## Stub1 – E3 ubiquitin-protein ligase CHIP in Mus musculus [Q9WUD1] (entries 1 to 173 of 347)

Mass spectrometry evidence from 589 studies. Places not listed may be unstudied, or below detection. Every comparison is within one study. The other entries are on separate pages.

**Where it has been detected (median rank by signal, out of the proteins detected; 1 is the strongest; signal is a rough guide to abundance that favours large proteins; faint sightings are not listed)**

  NSC-34 cells  rank 310 of 6300 (1 study)
  late 2-cell embryo  rank 540 of 5200 (2 studies, 530 to 560)
  late 1-cell embryo  rank 550 of 5200 (2 studies, 520 to 580)
  MII oocytes  rank 610 of 5200 (3 studies, 510 to 910)
  Hoxb8 progenitor cells  rank 590 of 4800 (1 study)
  mini-oocytes  rank 860 of 6000 (1 study)
  lens fiber cells  rank 550 of 2300 (1 study)
  TtT/GF cells  rank 500 of 2000 (1 study)
  pancreatic epithelial cells  rank 850 of 5400 (1 study)
  C2C12 cells  rank 920 of 6100 (2 studies, 760 to 1100)
  full-grown oocytes  rank 670 of 3200 (2 studies, 560 to 790)
  4-cell embryo  rank 780 of 3600 (2 studies, 640 to 920)
  kidney medullary cells  rank 870 of 4200 (1 study)
  skin fibroblasts  rank 980 of 5400 (1 study)
  E0771 cells  rank 1000 of 6000 (1 study)
  GT1-7 cells  rank 840 of 3700 (1 study)
  MH22a cells  rank 1100 of 6300 (1 study)
  sperm  rank 900 of 4200 (3 studies, 870 to 1300)
  LLC cells  rank 1000 of 5500 (1 study)
  embryo  rank 1100 of 5400 (2 studies, 660 to 1500)
  bone marrow inflammatory monocytes  rank 1200 of 6700 (1 study)
  neuroblastoma tumor  rank 1300 of 8200 (2 studies, 1300 to 1400)
  fibroblasts  rank 1200 of 6400 (2 studies, 1100 to 1300)
  B16 cells  rank 1100 of 5600 (1 study)
  8-cell embryo  rank 740 of 2400 (3 studies, 640 to 1000)
  somites  rank 1300 of 7500 (1 study)
  lens  rank 860 of 3100 (2 studies, 790 to 920)
  posterior presomitic mesoderm  rank 1300 of 7400 (1 study)
  cortical astrocytes  rank 1300 of 6500 (1 study)
  N9 microglia  rank 1200 of 6300 (1 study)
  hepatoma cells  rank 1500 of 8600 (1 study)
  morula  rank 910 of 3300 (3 studies, 790 to 1200)
  Neuro-2a cells  rank 1400 of 6900 (3 studies, 1300 to 1600)
  head  rank 1200 of 5800 (1 study)
  cardiac outflow tract  rank 1300 of 6200 (1 study)
  hippocampal neurons  rank 1400 of 7300 (2 studies, 1200 to 1600)
  B16-F10 cells  rank 1400 of 7400 (1 study)
  KPK cells  rank 1000 of 3700 (1 study)
  Pfa1 cells  rank 1100 of 4100 (1 study)
  blastocyst  rank 1100 of 4400 (3 studies, 1100 to 1800)
  nucleus accumbens  rank 1200 of 5400 (1 study)
  anterior presomitic mesoderm  rank 1500 of 7500 (1 study)
  gonadal white adipocytes  rank 1500 of 7600 (1 study)
  MIN6 cells  rank 1300 of 5600 (2 studies, 890 to 1700)
  spermatocytes  rank 1500 of 7000 (1 study)
  activated CD4+ T cells  rank 1200 of 4600 (2 studies)
  germinal vesicle oocytes  rank 1100 of 3800 (2 studies)
  intestine  rank 1500 of 7600 (3 studies, 1200 to 2400)
  muscle satellite cells  rank 920 of 2700 (1 study)
  primary neurons  rank 1700 of 9200 (1 study)
  dorsal root ganglion  rank 1600 of 7900 (3 studies, 1300 to 1700)
  NIH-3T3 cells  rank 1300 of 4900 (7 studies, 570 to 1900)
  cerebral cortex  rank 1400 of 5600 (12 studies, middle half 1200 to 2000)
  C2C12 myoblasts  rank 760 of 1700 (1 study)
  frontal cortex  rank 1400 of 5400 (2 studies, 1300 to 1500)
  oocytes and preimplantation embryos  rank 940 of 2600 (1 study)
  prefrontal cortex  rank 1400 of 5600 (4 studies, 1100 to 2000)
  RAW264.7 cells (Mus musculus with Streptococcus suis)  rank 980 of 2800 (1 study)
  BMA3.1A7 cells  rank 1400 of 5500 (1 study)
  small cell lung cancer cells  rank 1400 of 5700 (1 study)
  spermatogonia  rank 1400 of 5900 (2 studies, 790 to 2100)
  blood progenitor cells  rank 1700 of 8300 (1 study)
  1-cell embryo  rank 950 of 2500 (1 study)
  3T3-L1 adipocytes  rank 1000 of 3000 (1 study)
  neocortex  rank 1400 of 5100 (1 study)
  pancreatic cancer organoids  rank 1400 of 5100 (1 study)
  CGR8 cells  rank 1500 of 6000 (1 study)
  cardiac endothelial cells  rank 900 of 2100 (1 study)
  renal proximal tubule cells  rank 880 of 2000 (1 study)
  tenocytes  rank 1500 of 6200 (1 study)
  hypothalamus  rank 1500 of 6200 (6 studies, 1300 to 2300)
  RAW264.7 cells  rank 1500 of 5300 (3 studies, 1300 to 2000)
  MPC3 cells  rank 1000 of 2500 (1 study)
  embryonic fibroblasts  rank 1400 of 5000 (25 studies, middle half 1300 to 1800)
  embryonic cerebral cortex  rank 1600 of 6200 (2 studies, 1100 to 2100)
  Renca cells  rank 620 of 920 (1 study)
  cerebellum  rank 1400 of 4500 (10 studies, middle half 1300 to 1900)
  intestinal crypts  rank 1300 of 4100 (1 study)
  hepatocytes  rank 1700 of 6600 (3 studies, 1600 to 3300)
  colon epithelium (Mus musculus with Citrobacter rodentium)  rank 1600 of 6300 (1 study)
  oocytes  rank 940 of 2000 (7 studies, 600 to 1100)
  pluripotent stem cells  rank 1700 of 7000 (1 study)
  embryo head  rank 1800 of 7400 (1 study)
  AML12 cells  rank 1300 of 4100 (3 studies, 830 to 1500)
  bEnd.3 cells  rank 1500 of 5300 (2 studies, 1300 to 1800)
  iKras PDAC cells  rank 1500 of 5100 (1 study)
  lung fibroblasts  rank 1800 of 7100 (1 study)
  neural stem cells  rank 1300 of 4000 (3 studies, 1300 to 2000)
  cortical neurons (Mus musculus with West Nile virus)  rank 1500 of 4800 (1 study)
  cortical neurons  rank 1500 of 5200 (8 studies, middle half 1300 to 1800)
  2-cell embryo  rank 1000 of 2200 (1 study)
  neural progenitor cells  rank 1500 of 4600 (2 studies, 1400 to 1500)
  calvarial osteoblasts  rank 1500 of 4800 (1 study)
  KP-1 cells  rank 1300 of 3600 (1 study)
  J774A.1 cells  rank 1700 of 5900 (1 study)
  diaphragm  rank 1700 of 6100 (1 study)
  thalamus  rank 2100 of 8800 (1 study)
  Hepa 1-6 cells  rank 1800 of 6100 (2 studies, 1500 to 2000)
  cultured hippocampal neurons  rank 1500 of 4400 (1 study)
  gonadal adipose tissue  rank 1800 of 6400 (1 study)
  glomerulus  rank 1800 of 6300 (3 studies, 1200 to 4100)
  kidney glomerulus  rank 2200 of 8800 (1 study)
  mIMCD-3 cells  rank 1600 of 5100 (2 studies, 1500 to 1800)
  hematopoietic progenitor cells  rank 1900 of 6600 (1 study)
  mast cells  rank 1900 of 6600 (1 study)
  reprogrammed hepatocytes  rank 1500 of 3800 (1 study)
  striatum  rank 1800 of 5700 (7 studies, 1300 to 2200)
  retinal progenitor cells  rank 1600 of 4700 (1 study)
  dentate gyrus  rank 1500 of 3800 (2 studies, 1300 to 1600)
  olfactory bulb  rank 1500 of 3600 (3 studies, 1300 to 1700)
  embryonic stem cells  rank 1700 of 5000 (24 studies, middle half 1400 to 2000)
  MEF cells  rank 1700 of 5100 (1 study)
  ovary  rank 2000 of 6900 (2 studies, 1900 to 2200)
  midbrain  rank 1700 of 5100 (1 study)
  aortic root  rank 1200 of 2400 (1 study)
  primary myoblasts  rank 1700 of 5000 (2 studies, 1600 to 1800)
  RIL-175 cells  rank 1100 of 1900 (1 study)
  epididymal white adipose tissue  rank 1800 of 5500 (4 studies, 970 to 2400)
  immortalized macrophages  rank 1400 of 3400 (2 studies, 970 to 1900)
  brain  rank 1800 of 5100 (39 studies, middle half 1400 to 2000)
  visceral adipose tissue  rank 2000 of 6300 (2 studies, 1200 to 2700)
  retina  rank 1700 of 4500 (11 studies, middle half 1200 to 2000)
  jejunum  rank 2100 of 6700 (2 studies, 1900 to 2200)
  muscle stem cells  rank 1900 of 5900 (2 studies, 1400 to 2400)
  AML cells  rank 1900 of 5600 (1 study)
  bone marrow-derived macrophages  rank 2000 of 6200 (8 studies, middle half 1700 to 2500)
  right atrium  rank 1900 of 5500 (2 studies, 1600 to 2200)
  immortalized bone marrow-derived macrophages  rank 1700 of 4400 (5 studies, 1300 to 2300)
  heart left ventricle  rank 1700 of 4600 (2 studies, 1400 to 2000)
  brainstem  rank 1800 of 5000 (2 studies, 1400 to 2200)
  neural retina  rank 2000 of 6200 (2 studies, 2000 to 2100)
  type II pneumocytes  rank 1000 of 1600 (1 study)
  macrophages  rank 1900 of 5500 (2 studies, 1700 to 2200)
  cortical cultures  rank 1400 of 2700 (2 studies, 670 to 2000)
  CLU177 cells  rank 1700 of 4100 (1 study)
  CT26 cells  rank 1200 of 2100 (1 study)
  Hoxb8-FL cells  rank 1400 of 2600 (1 study)
  pancreatic cancer cells  rank 2200 of 7100 (1 study)
  colon  rank 2400 of 8200 (4 studies, 2200 to 2700)
  testis  rank 1900 of 5200 (9 studies, middle half 1400 to 2000)
  podocytes  rank 2000 of 5500 (2 studies, 1700 to 2200)
  hippocampus  rank 1800 of 4700 (34 studies, middle half 1300 to 2100)
  spinal cord neural stem cells  rank 2000 of 5400 (1 study)
  round spermatids  rank 2100 of 6100 (2 studies, 1900 to 2300)
  mixed forebrain culture  rank 1500 of 3300 (1 study)
  Hoxb8-derived macrophages  rank 1900 of 5100 (2 studies, 1300 to 2500)
  fetal liver HSPCs  rank 1700 of 3800 (1 study)
  C2C12 myotubes  rank 1700 of 3700 (4 studies, 960 to 1800)
  left atrium  rank 2000 of 5300 (2 studies, 1700 to 2300)
  Th2 cells  rank 2300 of 7200 (2 studies, 2000 to 2700)
  subcutaneous adipose tissue  rank 2200 of 6200 (2 studies, 1700 to 2600)
  paw skin  rank 2300 of 6900 (2 studies, 2200 to 2400)
  BV-2 cells  rank 2200 of 6200 (3 studies, 1900 to 2700)
  glomeruli  rank 2700 of 9700 (1 study)
  left ventricle  rank 1900 of 4800 (5 studies, 1300 to 2100)
  Pfa1 embryonic fibroblasts  rank 1500 of 2800 (1 study)
  lymph node fibroblastic reticular cells  rank 1500 of 2800 (1 study)
  lung tumor  rank 2000 of 5000 (2 studies, 1600 to 2400)
  ventral tegmental area  rank 1600 of 3200 (1 study)
  metaphase II oocytes  rank 1100 of 1600 (1 study)
  forebrain excitatory neurons  rank 1900 of 4700 (1 study)
  hippocampal CA pyramidal cell layer  rank 1700 of 3800 (1 study)
  lung adenocarcinoma cells  rank 2100 of 5500 (1 study)
  B cells  rank 2300 of 6500 (3 studies, 2200 to 3600)
  spinal cord stem cell cultures  rank 2000 of 4900 (1 study)
  cytotoxic T cells  rank 2300 of 6600 (5 studies, 2200 to 2600)
  heart  rank 1900 of 4400 (22 studies, middle half 1800 to 2100)
  Ba/F3 cells  rank 2100 of 5300 (2 studies, 1800 to 2500)
  corpus callosum  rank 2100 of 5100 (2 studies, 2000 to 2200)
  lung  rank 2300 of 6300 (15 studies, middle half 2200 to 2600)
  soleus muscle  rank 2000 of 4800 (5 studies, 950 to 2500)
  osteoclasts  rank 1700 of 3400 (1 study)
  Purkinje cells  rank 1500 of 2600 (1 study)